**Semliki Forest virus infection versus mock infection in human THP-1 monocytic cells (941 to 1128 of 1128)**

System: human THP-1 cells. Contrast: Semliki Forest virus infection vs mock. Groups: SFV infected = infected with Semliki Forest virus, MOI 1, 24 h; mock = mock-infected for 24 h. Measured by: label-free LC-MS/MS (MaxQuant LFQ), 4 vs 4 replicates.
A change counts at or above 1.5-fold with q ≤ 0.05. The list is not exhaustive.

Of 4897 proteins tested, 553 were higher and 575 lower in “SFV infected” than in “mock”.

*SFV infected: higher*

| symbol | name | fold | consistent replicates |
| --- | --- | --- | --- |
| AK3 | GTP:AMP phosphotransferase AK3, mitochondrial | 1.6x | 4/4 |
| LRRC59 | Leucine-rich repeat-containing protein 59 | 1.6x | 4/4 |
| TRIM21 | E3 ubiquitin-protein ligase TRIM21 | 1.6x | 4/4 |
| KLHDC4 | Kelch domain-containing protein 4 | 1.6x | 4/4 |
| JAGN1 | Protein jagunal homolog 1 | 1.6x | 4/4 |
| PHGDH | D-3-phosphoglycerate dehydrogenase | 1.6x | 4/4 |
| ALG1 | Chitobiosyldiphosphodolichol beta-mannosyltransferase | 1.6x | 3/3 |
| ARRB2 | Beta-arrestin-2 | 1.6x | 4/4 |
| CALU | Calumenin | 1.6x | 4/4 |
| UTP4 | U3 small nucleolar RNA-associated protein 4 homolog | 1.6x | 4/4 |
| TMEM87A | Transmembrane protein 87A | 1.6x | 4/4 |
| PPP1R3D | Protein phosphatase 1 regulatory subunit 3D | 1.6x | 4/4 |
| MRPL43 | Large ribosomal subunit protein mL43 | 1.6x | 4/4 |
| MAP1S | Microtubule-associated protein 1S | 1.6x | 4/4 |
| MOB2 | MOB kinase activator 2 | 1.6x | 4/4 |
| NCF1C/NCF1/NCF1B | Putative neutrophil cytosol factor 1C | 1.6x | 4/4 |
| DHX9 | ATP-dependent RNA helicase A | 1.6x | 4/4 |
| SCO2 | Protein SCO2 homolog, mitochondrial | 1.6x | 4/4 |
| TLE1 | Transducin-like enhancer protein 1 | 1.6x | 4/4 |
| APOBEC3C | DNA dC->dU-editing enzyme APOBEC-3C | 1.5x | 4/4 |
| MRPL58 | Large ribosomal subunit protein mL62 | 1.5x | 4/4 |
| PSD4 | PH and SEC7 domain-containing protein 4 | 1.5x | 4/4 |
| POR | NADPH--cytochrome P450 reductase | 1.5x | 4/4 |
| ATP5MG | ATP synthase F(0) complex subunit g, mitochondrial | 1.5x | 4/4 |
| RPL18A | Large ribosomal subunit protein eL20 | 1.5x | 4/4 |
| NOP58 | Nucleolar protein 58 | 1.5x | 4/4 |
| SUB1 | Activated RNA polymerase II transcriptional coactivator p15 | 1.5x | 4/4 |
| TBL3 | Transducin beta-like protein 3 | 1.5x | 4/4 |
| DNAJC3 | DnaJ homolog subfamily C member 3 | 1.5x | 4/4 |
| DNASE2 | Deoxyribonuclease-2-alpha | 1.5x | 4/4 |
| PNPT1 | Polyribonucleotide nucleotidyltransferase 1, mitochondrial | 1.5x | 4/4 |
| PXK | PX domain-containing protein kinase-like protein | 1.5x | 4/4 |
| RGPD3/RGPD4 | RanBP2-like and GRIP domain-containing protein 3 | 1.5x | 4/4 |
| GSDMD | Gasdermin-D | 1.5x | 4/4 |
| LMAN1 | Protein ERGIC-53 | 1.5x | 4/4 |
| LRRC8C | Volume-regulated anion channel subunit LRRC8C | 1.5x | 4/4 |
| TMEM201 | Transmembrane protein 201 | 1.5x | 4/4 |
| TXNDC12 | Thioredoxin domain-containing protein 12 | 1.5x | 4/4 |
| NDUFB9 | NADH dehydrogenase [ubiquinone] 1 beta subcomplex subunit 9 | 1.5x | 4/4 |
| TUBB4A | Tubulin beta-4A chain | 1.5x | 4/4 |
| RNF114 | E3 ubiquitin-protein ligase RNF114 | 1.5x | 4/4 |
| HMGB1/HMGB1P1 | High mobility group protein B1 | 1.5x | 4/4 |
| ACTC1/ACTA2/ACTG2/… | Actin, alpha cardiac muscle 1 | 1.5x | 4/4 |
| PLIN2 | Perilipin-2 | 1.5x | 4/4 |
| GOSR1 | Golgi SNAP receptor complex member 1 | 1.5x | 4/4 |
| SEC61G | Protein transport protein Sec61 subunit gamma | 1.5x | 3/3 |
| DDOST | Dolichyl-diphosphooligosaccharide--protein glycosyltransferase 48 kDa subunit | 1.5x | 4/4 |
| PRKAR2B | cAMP-dependent protein kinase type II-beta regulatory subunit | 1.5x | 4/4 |
| UBE2D2 | Ubiquitin-conjugating enzyme E2 D2 | 1.5x | 4/4 |
| SDF2L1 | Stromal cell-derived factor 2-like protein 1 | 1.5x | 4/4 |
| SLC25A13 | Electrogenic aspartate/glutamate antiporter SLC25A13, mitochondrial | 1.5x | 4/4 |
| SDHAF2 | Succinate dehydrogenase assembly factor 2, mitochondrial | 1.5x | 4/4 |
| HP1BP3 | Heterochromatin protein 1-binding protein 3 | 1.5x | 4/4 |
| SETD3 | Actin-histidine N-methyltransferase | 1.5x | 4/4 |
| ALDH2 | Aldehyde dehydrogenase, mitochondrial | 1.5x | 4/4 |
| GALE | UDP-glucose 4-epimerase | 1.5x | 4/4 |
| CYB5B | Cytochrome b5 type B | 1.5x | 4/4 |
| NDUFS6 | NADH dehydrogenase [ubiquinone] iron-sulfur protein 6, mitochondrial | 1.5x | 4/4 |
| POLDIP2 | Polymerase delta-interacting protein 2 | 1.5x | 4/4 |
| DNTTIP1 | Deoxynucleotidyltransferase terminal-interacting protein 1 | 1.5x | 4/4 |
| EXOC1 | Exocyst complex component 1 | 1.5x | 4/4 |
| ARPC4 | Actin-related protein 2/3 complex subunit 4 | 1.5x | 4/4 |
| ATP5F1B | ATP synthase F(1) complex subunit beta, mitochondrial | 1.5x | 4/4 |
| PTPN2 | Tyrosine-protein phosphatase non-receptor type 2 | 1.5x | 4/4 |
| IDH2 | Isocitrate dehydrogenase [NADP], mitochondrial | 1.5x | 4/4 |
| YTHDC2 | 3'-5' RNA helicase YTHDC2 | 1.5x | 4/4 |
| BCLAF1 | Bcl-2-associated transcription factor 1 | 1.5x | 4/4 |
| THRAP3 | Thyroid hormone receptor-associated protein 3 | 1.5x | 4/4 |
| LAP3 | Cytosol aminopeptidase | 1.5x | 4/4 |
| HIBCH | 3-hydroxyisobutyryl-CoA hydrolase, mitochondrial | 1.5x | 4/4 |
| TEX10 | Testis-expressed protein 10 | 1.5x | 4/4 |

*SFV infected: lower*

| gene | protein | fold | consistent replicates |
| --- | --- | --- | --- |
| GOLM1 | Golgi membrane protein 1 | 1.6x | 4/4 |
| SLU7 | Pre-mRNA-splicing factor SLU7 | 1.6x | 4/4 |
| CASP1 | Caspase-1 | 1.6x | 4/4 |
| DDT/DDTL | D-dopachrome decarboxylase | 1.6x | 4/4 |
| CYBA | Cytochrome b-245 light chain | 1.6x | 4/4 |
| UBE2R2 | Ubiquitin-conjugating enzyme E2 R2 | 1.6x | 4/4 |
| MTM1 | Myotubularin | 1.6x | 4/4 |
| TP53BP1 | TP53-binding protein 1 | 1.6x | 4/4 |
| JUND | Transcription factor JunD | 1.6x | 2/2 |
| CD81 | CD81 antigen | 1.6x | 4/4 |
| PYM1 | Partner of Y14 and mago | 1.6x | 4/4 |
| ASCC1 | Activating signal cointegrator 1 complex subunit 1 | 1.6x | 4/4 |
| PDXP | Chronophin | 1.6x | 4/4 |
| LYZ | Lysozyme C | 1.6x | 4/4 |
| HMG20A | High mobility group protein 20A | 1.6x | 4/4 |
| CDCA2 | Cell division cycle-associated protein 2 | 1.6x | 4/4 |
| FAU | Ubiquitin-like FUBI-ribosomal protein eS30 fusion protein | 1.6x | 4/4 |
| PREPL | Prolyl endopeptidase-like | 1.6x | 4/4 |
| PPP1R9B | Neurabin-2 | 1.6x | 4/4 |
| GIPC1 | PDZ domain-containing protein GIPC1 | 1.6x | 4/4 |
| TXNDC9 | Thioredoxin domain-containing protein 9 | 1.6x | 4/4 |
| HAGH | Hydroxyacylglutathione hydrolase, mitochondrial | 1.6x | 4/4 |
| THUMPD3 | tRNA (guanine(6)-N(2))-methyltransferase THUMP3 | 1.6x | 4/4 |
| CEP350 | Centrosome-associated protein 350 | 1.6x | 4/4 |
| PPIC | Peptidyl-prolyl cis-trans isomerase C | 1.6x | 4/4 |
| PRPS2 | Ribose-phosphate pyrophosphokinase 2 | 1.6x | 4/4 |
| TIMM8A | Mitochondrial import inner membrane translocase subunit Tim8 A | 1.6x | 4/4 |
| ELL | RNA polymerase II elongation factor ELL | 1.6x | 3/3 |
| PPP1R14B | Protein phosphatase 1 regulatory subunit 14B | 1.6x | 4/4 |
| BRI3BP | BRI3-binding protein | 1.6x | 4/4 |
| DTWD1 | tRNA-uridine aminocarboxypropyltransferase 1 | 1.6x | 4/4 |
| CHCHD7 | Coiled-coil-helix-coiled-coil-helix domain-containing protein 7 | 1.6x | 4/4 |
| RUNX1 | Runt-related transcription factor 1 | 1.6x | 4/4 |
| HNRNPA0 | Heterogeneous nuclear ribonucleoprotein A0 | 1.6x | 4/4 |
| RUFY1 | RUN and FYVE domain-containing protein 1 | 1.6x | 4/4 |
| PTMA | Prothymosin alpha | 1.6x | 4/4 |
| DLGAP4 | Disks large-associated protein 4 | 1.6x | 2/2 |
| GLIPR2 | Golgi-associated plant pathogenesis-related protein 1 | 1.6x | 3/3 |
| MAP1LC3B/MAP1LC3B2/MAP1LC3A | Microtubule-associated protein 1 light chain 3 beta | 1.6x | 4/4 |
| UHRF1 | E3 ubiquitin-protein ligase UHRF1 | 1.6x | 4/4 |
| USP10 | Ubiquitin carboxyl-terminal hydrolase 10 | 1.6x | 4/4 |
| NCAPH | Condensin complex subunit 2 | 1.6x | 4/4 |
| ACTL6A | Actin-like protein 6A | 1.6x | 4/4 |
| NF2 | Merlin | 1.6x | 4/4 |
| PPP6R2 | Serine/threonine-protein phosphatase 6 regulatory subunit 2 | 1.6x | 4/4 |
| NFIC | Nuclear factor 1 C-type | 1.6x | 4/4 |
| MICU2 | Calcium uptake protein 2, mitochondrial | 1.6x | 4/4 |
| UTP14A | U3 small nucleolar RNA-associated protein 14 homolog A | 1.6x | 4/4 |
| SLTM | SAFB-like transcription modulator | 1.6x | 4/4 |
| UBQLN4 | Ubiquilin-4 | 1.6x | 4/4 |
| RILPL2 | RILP-like protein 2 | 1.6x | 4/4 |
| JPT2 | Jupiter microtubule associated homolog 2 | 1.6x | 4/4 |
| NCK1 | SH2/SH3 adapter protein NCK1 | 1.6x | 4/4 |
| CDKN2AIPNL | CDKN2AIP N-terminal-like protein | 1.6x | 4/4 |
| JMJD1C | Probable JmjC domain-containing histone demethylation protein 2C | 1.6x | 4/4 |
| RBM34 | RNA-binding protein 34 | 1.6x | 4/4 |
| NFKB2 | Nuclear factor NF-kappa-B p100 subunit | 1.6x | 3/3 |
| MT1E | Metallothionein-1E | 1.6x | 4/4 |
| RPS6KA4 | Ribosomal protein S6 kinase alpha-4 | 1.6x | 4/4 |
| HDHD2 | Haloacid dehalogenase-like hydrolase domain-containing protein 2 | 1.6x | 4/4 |
| TMEM214 | Transmembrane protein 214 | 1.6x | 4/4 |
| AAMP | Angio-associated migratory cell protein | 1.6x | 4/4 |
| CIZ1 | Cip1-interacting zinc finger protein | 1.6x | 4/4 |
| SCAMP3 | Secretory carrier-associated membrane protein 3 | 1.6x | 4/4 |
| BCL7B | B-cell CLL/lymphoma 7 protein family member B | 1.6x | 4/4 |
| CARD9 | Caspase recruitment domain-containing protein 9 | 1.5x | 4/4 |
| QDPR | Dihydropteridine reductase | 1.5x | 4/4 |
| MYADM | Myeloid-associated differentiation marker | 1.5x | 4/4 |
| CRABP1 | Cellular retinoic acid-binding protein 1 | 1.5x | 4/4 |
| CDC40 | Pre-mRNA-processing factor 17 | 1.5x | 4/4 |
| RTN1 | Reticulon-1 | 1.5x | 4/4 |
| SART1 | U4/U6.U5 tri-snRNP-associated protein 1 | 1.5x | 4/4 |
| CEP170 | Centrosomal protein of 170 kDa | 1.5x | 4/4 |
| WIPF1 | WAS/WASL-interacting protein family member 1 | 1.5x | 4/4 |
| PTGES3 | Prostaglandin E synthase 3 | 1.5x | 4/4 |
| RRP36 | Ribosomal RNA processing protein 36 homolog | 1.5x | 4/4 |
| POU2F1/POU2F2/POU2F3 | POU domain, class 2, transcription factor 1 | 1.5x | 4/4 |
| POLR2B | DNA-directed RNA polymerase II subunit RPB2 | 1.5x | 4/4 |
| ATP6AP2 | Renin receptor | 1.5x | 4/4 |
| CSNK1A1 | Casein kinase I isoform alpha | 1.5x | 4/4 |
| HYPK | Huntingtin-interacting protein K | 1.5x | 4/4 |
| GGA1 | ADP-ribosylation factor-binding protein GGA1 | 1.5x | 4/4 |
| IK | Protein Red | 1.5x | 4/4 |
| DENR | Density-regulated protein | 1.5x | 4/4 |
| DCTN2 | Dynactin subunit 2 | 1.5x | 4/4 |
| OARD1 | ADP-ribose glycohydrolase OARD1 | 1.5x | 4/4 |
| EXOC8 | Exocyst complex component 8 | 1.5x | 4/4 |
| MRI1 | Methylthioribose-1-phosphate isomerase | 1.5x | 4/4 |
| CPNE8 | Copine-8 | 1.5x | 4/4 |
| MYCBP | c-Myc-binding protein | 1.5x | 4/4 |
| RAVER1 | Ribonucleoprotein PTB-binding 1 | 1.5x | 4/4 |
| SH3BGRL | Adapter SH3BGRL | 1.5x | 4/4 |
| NCDN | Neurochondrin | 1.5x | 4/4 |
| CCDC88A | Girdin | 1.5x | 4/4 |
| MAP3K20 | Mitogen-activated protein kinase kinase kinase 20 | 1.5x | 4/4 |
| TTC4 | Tetratricopeptide repeat protein 4 | 1.5x | 4/4 |
| NSA2 | Ribosome biogenesis protein NSA2 homolog | 1.5x | 4/4 |
| FKBP1A | Peptidyl-prolyl cis-trans isomerase FKBP1A | 1.5x | 4/4 |
| CRNKL1 | Crooked neck-like protein 1 | 1.5x | 4/4 |
| TRIM24 | Transcription intermediary factor 1-alpha | 1.5x | 4/4 |
| NUP37 | Nucleoporin Nup37 | 1.5x | 4/4 |
| NOM1 | Nucleolar MIF4G domain-containing protein 1 | 1.5x | 4/4 |
| KIFC1 | Kinesin-like protein KIFC1 | 1.5x | 4/4 |
| TRMT112 | Multifunctional methyltransferase subunit TRM112-like protein | 1.5x | 4/4 |
| ATL2 | Atlastin-2 | 1.5x | 4/4 |
| GTF2B | Transcription initiation factor IIB | 1.5x | 4/4 |
| SCAMP2 | Secretory carrier-associated membrane protein 2 | 1.5x | 4/4 |
| MXRA7 | Matrix-remodeling-associated protein 7 | 1.5x | 4/4 |
| CDAN1 | Codanin-1 | 1.5x | 4/4 |
| SNX1 | Sorting nexin-1 | 1.5x | 4/4 |
| ECM1 | Extracellular matrix protein 1 | 1.5x | 4/4 |
| TBC1D22A | TBC1 domain family member 22A | 1.5x | 4/4 |
| RPAP3 | RNA polymerase II-associated protein 3 | 1.5x | 4/4 |
| BLVRB | Flavin reductase (NADPH) | 1.5x | 4/4 |
| ALG8 | Dolichyl pyrophosphate Glc1Man9GlcNAc2 alpha-1,3-glucosyltransferase | 1.5x | 3/3 |
| CD2AP | CD2-associated protein | 1.5x | 4/4 |
| ARL2BP | ADP-ribosylation factor-like protein 2-binding protein | 1.5x | 4/4 |